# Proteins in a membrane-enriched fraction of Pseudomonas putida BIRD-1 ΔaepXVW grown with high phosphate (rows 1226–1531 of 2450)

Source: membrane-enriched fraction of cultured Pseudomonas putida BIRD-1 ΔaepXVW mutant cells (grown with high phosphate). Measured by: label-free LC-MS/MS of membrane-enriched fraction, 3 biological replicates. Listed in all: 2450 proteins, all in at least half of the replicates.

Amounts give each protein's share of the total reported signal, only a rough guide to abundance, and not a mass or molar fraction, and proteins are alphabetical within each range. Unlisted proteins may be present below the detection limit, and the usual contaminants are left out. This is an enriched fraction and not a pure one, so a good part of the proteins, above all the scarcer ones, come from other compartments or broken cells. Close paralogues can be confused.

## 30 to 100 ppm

| Gene | Description |
| --- | --- |
| actP |  |
| aguA |  |
| algN |  |
| ampC |  |
| anr |  |
| argC |  |
| aroC |  |
| atoB |  |
| cfaA |  |
| cheV |  |
| cmaX |  |
| cmk |  |
| cmpX |  |
| cobJ |  |
| cobT |  |
| cox1 |  |
| cysH |  |
| dkgB |  |
| dnaE |  |
| dpkA |  |
| dsbG |  |
| dxr |  |
| edd |  |
| elbB |  |
| exsB |  |
| flhA |  |
| fliA |  |
| fliI |  |
| fmt |  |
| frr |  |
| fruK |  |
| fxsA |  |
| gacA |  |
| gap |  |
| gcp |  |
| gdhA |  |
| gloB |  |
| hemA |  |
| hemF |  |
| hflX |  |
| hutC |  |
| ispA |  |
| kdpD |  |
| lexA |  |
| livM |  |
| lolB |  |
| lpxA |  |
| lrp |  |
| mgtE |  |
| mqo2 |  |
| mrcB |  |
| mutL |  |
| nspC |  |
| nudC |  |
| nudE |  |
| ompR_2 |  |
| oprG |  |
| orn |  |
| phhB |  |
| PPUBIRD1_0006 | LysR family transcriptional regulator |
| PPUBIRD1_0067 | ParA-like partition protein |
| PPUBIRD1_0085 | Glucose-methanol-choline oxidoreductase |
| PPUBIRD1_0087 | Phospholipid/glycerol acyltransferase |
| PPUBIRD1_0092 | Lipid A biosynthesis lauroyl acyltransferase |
| PPUBIRD1_0130 | Hypothetical protein, conserved |
| PPUBIRD1_0190 | TonB-dependent siderophore receptor |
| PPUBIRD1_0202 | Transcriptional factor-related protein |
| PPUBIRD1_0225 | ABC transporter ATP-binding protein |
| PPUBIRD1_0249 | Putative amino-acid ABC transporter ATP-binding protein |
| PPUBIRD1_0288 | 3(2),5-bisphosphate nucleotidase |
| PPUBIRD1_0289 | Hypothetical protein, conserved |
| PPUBIRD1_0292 | DTDP-4-dehydrorhamnose 3,5-epimerase |
| PPUBIRD1_0294 | TonB-dependent siderophore receptor |
| PPUBIRD1_0395 | Serine/threonine protein kinase |
| PPUBIRD1_0400 | 8-amino-7-oxononanoate synthase |
| PPUBIRD1_0444 | Nucleotidyl transferase |
| PPUBIRD1_0451 | Binding-protein-dependent transport systems inner membrane component |
| PPUBIRD1_0460 | Hypothetical protein, conserved |
| PPUBIRD1_0463 | Hypothetical protein, conserved |
| PPUBIRD1_0523 | GntR family transcriptional regulator |
| PPUBIRD1_0542 | NAD-dependent epimerase/dehydratase |
| PPUBIRD1_0556 | Riboflavin synthase subunit alpha |
| PPUBIRD1_0575 | TonB-dependent siderophore receptor |
| PPUBIRD1_0641 | Adenosine deaminase |
| PPUBIRD1_0644 | TetR family transcriptional regulator |
| PPUBIRD1_0663 | FAD dependent oxidoreductase |
| PPUBIRD1_0664 | Putative amidase |
| PPUBIRD1_0666 | ABC transporter related protein |
| PPUBIRD1_0670 | Branched chain amino acid ABC transporter amino acid-binding protein |
| PPUBIRD1_0674 | RluA family pseudouridine synthase |
| PPUBIRD1_0680 | Hypothetical protein, conserved |
| PPUBIRD1_0759 | Secretion protein HlyD family protein |
| PPUBIRD1_0764 | 3-oxoacyl-[acyl-carrier-protein] reductase |
| PPUBIRD1_0781 | Molybdopterin biosynthesis protein MoeB |
| PPUBIRD1_0808 | Ribosomal RNA small subunit methyltransferase C |
| PPUBIRD1_0815 | Histidine kinase |
| PPUBIRD1_0822 | Glutathione peroxidase, putative |
| PPUBIRD1_0824 | Methyl-accepting chemotaxis sensory transducer |
| PPUBIRD1_0878 | GCN5-related N-acetyltransferase |
| PPUBIRD1_0888 | Hypothetical protein, conserved |
| PPUBIRD1_0937 | Hypothetical protein, conserved |
| PPUBIRD1_0944 | Intracellular protease, PfpI family |
| PPUBIRD1_1032 | Permease YjgP/YjgQ family protein |
| PPUBIRD1_1033 | Permease YjgP/YjgQ family protein |
| PPUBIRD1_1074 | Keto-hydroxyglutarate-aldolase/keto-deoxy-phosphogluconate aldolase |
| PPUBIRD1_1086 | Membrane-bound lytic murein transglycosylase F |
| PPUBIRD1_1106 | FAD-binding 9, siderophore-interacting domain-containing protein |
| PPUBIRD1_1127 | YbaK/ebsC protein |
| PPUBIRD1_1129 | Ornithine carbamoyltransferase |
| PPUBIRD1_1166 | Hypothetical protein, conserved |
| PPUBIRD1_1172 | Beta-agarase |
| PPUBIRD1_1195 | Secretion protein HlyD family protein |
| PPUBIRD1_1225 | Dienelactone hydrolase |
| PPUBIRD1_1236 | Probable potassium transport system protein kup |
| PPUBIRD1_1240 | Putative lipoprotein |
| PPUBIRD1_1283 | Hypothetical protein, conserved |
| PPUBIRD1_1304 | Cystathionine gamma-lyase |
| PPUBIRD1_1312 | Hypothetical protein, conserved |
| PPUBIRD1_1325 | Hypothetical protein, conserved |
| PPUBIRD1_1343 | Activator of Hsp90 ATPase 1 family protein |
| PPUBIRD1_1382 | Hypothetical protein, conserved |
| PPUBIRD1_1385 | MarR family transcriptional regulator |
| PPUBIRD1_1443 | Glutamate--putrescine ligase |
| PPUBIRD1_1488 | Two component, sigma54 specific, Fis family transcriptional regulator |
| PPUBIRD1_1497 | Hpt protein |
| PPUBIRD1_1511 | Response regulator receiver protein |
| PPUBIRD1_1516 | Flagellar motor protein MotD |
| PPUBIRD1_1517 | ParA family protein |
| PPUBIRD1_1532 | TPR repeat-containing protein |
| PPUBIRD1_1533 | Hypothetical protein, conserved |
| PPUBIRD1_1536 | PhzF family phenazine biosynthesis protein |
| PPUBIRD1_1552 | Sulfate ABC transporter, periplasmic sulfate-binding protein |
| PPUBIRD1_1562 | Hypothetical protein, conserved |
| PPUBIRD1_1563 | Nucleoside-binding outer membrane protein-like protein |
| PPUBIRD1_1631 | Lipase/esterase family protein |
| PPUBIRD1_1651 | Hypothetical protein, conserved |
| PPUBIRD1_1652 | Hypothetical protein, conserved |
| PPUBIRD1_1654 | GntR family transcriptional regulator |
| PPUBIRD1_1679 | Integral membrane sensor hybrid histidine kinase |
| PPUBIRD1_1681 | TonB-dependent receptor, plug |
| PPUBIRD1_1688 | Hypothetical protein, conserved |
| PPUBIRD1_1736 | Hypothetical protein, conserved |
| PPUBIRD1_1779 | Glycoside hydrolase 15-related protein |
| PPUBIRD1_1785 | NCS1 nucleoside transporter |
| PPUBIRD1_1788 | Lipocalin family protein |
| PPUBIRD1_1797 | Cupin 4 family protein |
| PPUBIRD1_1799 | HflD-like high frequency lysogenization protein |
| PPUBIRD1_1812 | Recombination factor protein RarA |
| PPUBIRD1_1817 | Hypothetical protein, conserved |
| PPUBIRD1_1830 | Sensor histidine kinase |
| PPUBIRD1_1933 | Hypothetical protein |
| PPUBIRD1_1934 | Hypothetical protein |
| PPUBIRD1_1945 | PAS/PAC sensor signal transduction histidine kinase |
| PPUBIRD1_1984 | Hypothetical protein, conserved |
| PPUBIRD1_1988 | Alginate lyase 2 |
| PPUBIRD1_1990 | Putative phage repressor |
| PPUBIRD1_1994 | Shikimate 5-dehydrogenase |
| PPUBIRD1_2004 | Response regulator receiver sensor signal transduction histidine kinase |
| PPUBIRD1_2042 | Ribosyldihydronicotinamide dehydrogenase (quinone) |
| PPUBIRD1_2072 | Hypothetical protein, conserved |
| PPUBIRD1_2080 | TetR family transcriptional regulator |
| PPUBIRD1_2116 | Helicase conserved C-terminal domain protein |
| PPUBIRD1_2120 | Hypothetical protein, conserved |
| PPUBIRD1_2140 | Aldehyde dehydrogenase |
| PPUBIRD1_2146 | Methyl-accepting chemotaxis sensory transducer |
| PPUBIRD1_2151 | Acyl-CoA dehydrogenase, putative |
| PPUBIRD1_2189 | GntR family transcriptional regulator |
| PPUBIRD1_2350 | Hypothetical protein, conserved |
| PPUBIRD1_2354 | Diguanylate phosphodiesterase |
| PPUBIRD1_2527 | Major facilitator transporter |
| PPUBIRD1_2530 | Bile acid:sodium symporter |
| PPUBIRD1_2544 | Amidohydrolase |
| PPUBIRD1_2548 | Ornithine cyclodeaminase |
| PPUBIRD1_2575 | Inositol monophosphatase family protein |
| PPUBIRD1_2578 | Hypothetical protein, conserved |
| PPUBIRD1_2582 | Hypothetical protein, conserved |
| PPUBIRD1_2595 | Glycosyl transferase family protein |
| PPUBIRD1_2602 | Hypothetical protein, conserved |
| PPUBIRD1_2613 | 3-oxoacid CoA-transferase subunit A |
| PPUBIRD1_2649 | Acetoacetyl-coenzyme A synthetase |
| PPUBIRD1_2731 | Sensor histidine kinase |
| PPUBIRD1_2782 | Prophage PSPPH03, Cro/CI family transcriptional regulator |
| PPUBIRD1_2800 | Uncharacterized ABC transporter ATP-binding protein ybiT |
| PPUBIRD1_2805 | L-serine dehydratase, putative |
| PPUBIRD1_2853 | DSBA oxidoreductase |
| PPUBIRD1_2915 | Hypothetical protein, conserved |
| PPUBIRD1_3030 | UspA domain-containing protein |
| PPUBIRD1_3144 | Hypothetical protein, conserved |
| PPUBIRD1_3206 | Hypothetical protein, conserved |
| PPUBIRD1_3215 | Cold shock protein capa, fragment-related protein |
| PPUBIRD1_3223 | ABC transporter related protein |
| PPUBIRD1_3232 | Sporulation domain-containing protein |
| PPUBIRD1_3246 | LysR family transcriptional regulator |
| PPUBIRD1_3264 | Aspartyl/asparaginyl beta-hydroxylase |
| PPUBIRD1_3330 | Spore coat U domain protein |
| PPUBIRD1_3340 | Winged helix family two component transcriptional regulator |
| PPUBIRD1_3360 | Universal stress protein |
| PPUBIRD1_3365 | ErfK/YbiS/YcfS/YnhG family protein |
| PPUBIRD1_3376 | Hypothetical protein, conserved |
| PPUBIRD1_3394 | Sugar ABC transporter, ATP-binding protein |
| PPUBIRD1_3396 | Diguanylate cyclase/phosphodiesterase with PAS/PAC and GAF sensor(s) |
| PPUBIRD1_3453 | Glucose sorbosone dehydrogenase |
| PPUBIRD1_3477 | Alpha/beta hydrolase fold protein |
| PPUBIRD1_3489 | Response regulator |
| PPUBIRD1_3498 | LolC/E family lipoprotein releasing system, transmembrane protein |
| PPUBIRD1_3514 | Hypothetical protein, conserved |
| PPUBIRD1_3523 | MOSC domain containing protein |
| PPUBIRD1_3530 | Molybdenum cofactor synthesis domain-containing protein |
| PPUBIRD1_3547 | Hypothetical protein, conserved |
| PPUBIRD1_3620 | ATPase, putative |
| PPUBIRD1_3633 | BNR domain-containing protein |
| PPUBIRD1_3647 | Short-chain dehydrogenase/reductase SDR |
| PPUBIRD1_3669 | O-succinylhomoserine sulfhydrylase |
| PPUBIRD1_3672 | Sporulation domain protein |
| PPUBIRD1_3688 | Thioesterase superfamily protein |
| PPUBIRD1_3698 | Hypothetical protein, conserved |
| PPUBIRD1_3717 | RluA family pseudouridine synthase |
| PPUBIRD1_3740 | Histidine kinase |
| PPUBIRD1_3769 | Amidotransferase |
| PPUBIRD1_3784 | Hypothetical protein, conserved |
| PPUBIRD1_3813 | KpsF/GutQ family protein |
| PPUBIRD1_3891 | ABC-type Fe3+ transport system periplasmic component-like protein |
| PPUBIRD1_3895 | ABC transporter ATP-binding protein |
| PPUBIRD1_3920 | GntR family transcriptional regulator |
| PPUBIRD1_3948 | DNA replication initiation factor |
| PPUBIRD1_3950 | Hypothetical protein, conserved |
| PPUBIRD1_4017 | Putative zinc metalloprotease PA3649 |
| PPUBIRD1_4046 | Hypothetical protein, conserved |
| PPUBIRD1_4052 | Hypothetical protein, conserved |
| PPUBIRD1_4069 | Methyltransferase, CheR-like protein |
| PPUBIRD1_4092 | Sodium/hydrogen exchanger |
| PPUBIRD1_4100 | CBS domain-containing protein |
| PPUBIRD1_4101 | Metabolite-proton symporter |
| PPUBIRD1_4106 | NUDIX hydrolase |
| PPUBIRD1_4117 | Hypothetical protein, conserved |
| PPUBIRD1_4211 | 2-dehydropantoate 2-reductase |
| PPUBIRD1_4252 | Alpha/beta fold family hydrolase-like protein |
| PPUBIRD1_4265 | Carboxylesterase |
| PPUBIRD1_4271 | Polysaccharide deacetylase |
| PPUBIRD1_4285 | Hypothetical protein, conserved |
| PPUBIRD1_4297 | LysR family transcriptional regulator |
| PPUBIRD1_4312 | Leucine dehydrogenase |
| PPUBIRD1_4327 | Short chain dehydrogenase |
| PPUBIRD1_4354 | Methyl-accepting chemotaxis sensory transducer |
| PPUBIRD1_4382 | Hypothetical protein, conserved |
| PPUBIRD1_4422 | Hypothetical protein, conserved |
| PPUBIRD1_4460 | TetR family transcriptional regulator |
| PPUBIRD1_4480 | Hypothetical protein, conserved |
| PPUBIRD1_4494 | Putative type IV secretion system protein DotC |
| PPUBIRD1_4547 | Hypothetical protein |
| PPUBIRD1_4582 | Muramoyltetrapeptide carboxypeptidase, putative |
| PPUBIRD1_4590 | Peptidoglycan glycosyltransferase |
| PPUBIRD1_4591 | Ribosomal RNA large subunit methyltransferase H |
| PPUBIRD1_4592 | Iojap-like protein |
| PPUBIRD1_4626 | Hypothetical protein, conserved |
| PPUBIRD1_4633 | GCN5-related N-acetyltransferase |
| PPUBIRD1_4634 | Chaperone modulatory protein cbpM |
| PPUBIRD1_4659 | Hypothetical protein, conserved |
| PPUBIRD1_4703 | Hypothetical protein, conserved |
| PPUBIRD1_4711 | 3-deoxy-D-manno-octulosonic-acid transferase |
| PPUBIRD1_4723 | Hypothetical protein, conserved |
| PPUBIRD1_4728 | Hypothetical protein, conserved |
| PPUBIRD1_4736 | ATP-dependent RNA helicase DbpA |
| PPUBIRD1_4771 | Adenosylmethionine--8-amino-7-oxononanoate transaminase |
| PPUBIRD1_4800 | Hypothetical protein, conserved |
| PPUBIRD1_4811 | Polar amino acid ABC transporter, inner membrane subunit |
| PPUBIRD1_4812 | Amino acid ABC transporter, periplasmic amino acid-binding protein |
| PPUBIRD1_4840 | RNA methyltransferase |
| PPUBIRD1_4845 | M24/M37 family peptidase |
| PPUBIRD1_4917 | Hypothetical protein, conserved |
| PPUBIRD1_4938 | HAD family hydrolase |
| PPUBIRD1_5001 | Hypothetical protein, conserved |
| PPUBIRD1_5003 | Uncharacterized ABC transporter ATP-binding protein yhiH |
| PPUBIRD1_5021 | Lppl family lipoprotein |
| PPUBIRD1_5043 | LysR family transcriptional regulator |
| PPUBIRD1_5124 | Aldose 1-epimerase |
| pqqC |  |
| prmA |  |
| pth |  |
| putP |  |
| pyrC |  |
| pyrR |  |
| radA |  |
| rbfA |  |
| rbsR |  |
| ribA |  |
| rnc |  |
| rpe |  |
| rpmE |  |
| rubB |  |
| ruvB |  |
| secF |  |
| selB |  |
| surE |  |
| tctD |  |
| thiI |  |
| thyA |  |
| tmk |  |
| tolR |  |
| tpiA |  |
| trmA |  |
| truD |  |
| ubiH |  |
| uhpA |  |
| wbpV |  |
| znuC |  |